Imitation switch two complex protein 1 (ITC1), Saccharomyces cerevisiae [P53125]

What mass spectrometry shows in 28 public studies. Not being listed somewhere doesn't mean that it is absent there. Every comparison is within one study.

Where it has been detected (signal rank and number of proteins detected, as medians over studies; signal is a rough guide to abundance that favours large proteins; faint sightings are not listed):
• cultured cells  #1700 of 3800 (21 studies, middle half 1500 to 2300)

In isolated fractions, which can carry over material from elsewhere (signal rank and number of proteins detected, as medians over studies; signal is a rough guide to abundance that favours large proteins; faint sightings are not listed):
• cultured cells, chromatin  #170 of 4300 (2 studies, 64 to 280)
• cultured cells, nucleus  #640 of 3400 (2 studies, 300 to 970)

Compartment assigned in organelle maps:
• nucleus  yeast cells

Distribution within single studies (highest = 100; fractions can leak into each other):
• fractions of cultured cells: whole 100, carbonate-washed membranes 56, crude membranes 55, ER membranes, Rtn1 immunoisolation 47

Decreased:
• soluble fraction of Saccharomyces cerevisiae cultures; 46 °C for 10 min vs 25 °C: 12× (n=3)
• soluble fraction of Saccharomyces cerevisiae cultures; 46 °C for 30 min vs 25 °C: 55× (n=3)
• chromatin fraction of alpha-factor G1-arrested Saccharomyces cerevisiae cells; Zeocin vs untreated, in wild-type cells: 2.8× (n=3)

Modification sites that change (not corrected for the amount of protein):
• S1256 phosphorylation (P53125): Saccharomyces cerevisiae cells grown in synthetic dextrose complete medium; rapamycin for 1 h vs untreated, in npr1 deletion cells: 4.6× higher (n=3)
• S1256 phosphorylation (P53125): Saccharomyces cerevisiae wild-type cells grown in synthetic dextrose complete medium; nitrogen starvation vs exponential growth, wild type: 3.4× higher (n=6)
• T1255 phosphorylation (P53125): Saccharomyces cerevisiae cells grown in SD medium; 8 days of starvation vs exponential growth, both untreated: 3.1× higher (n=3)
• T1255 phosphorylation (P53125): Saccharomyces cerevisiae wild-type cells grown in synthetic dextrose complete medium; nitrogen starvation vs exponential growth, wild type: 3.3× higher (n=6)
• T1258 phosphorylation (P53125): Saccharomyces cerevisiae wild-type cells grown in synthetic dextrose complete medium; nitrogen starvation vs exponential growth, wild type: 3.7× higher (n=6)
• T1260 phosphorylation (P53125): Saccharomyces cerevisiae cells grown in synthetic dextrose complete medium; rapamycin for 1 h vs untreated, in npr1 deletion cells: 4.5× higher (n=3)
• T1260 phosphorylation (P53125): Saccharomyces cerevisiae wild-type cells grown in synthetic dextrose complete medium; nitrogen starvation vs exponential growth, wild type: 3× higher (n=6)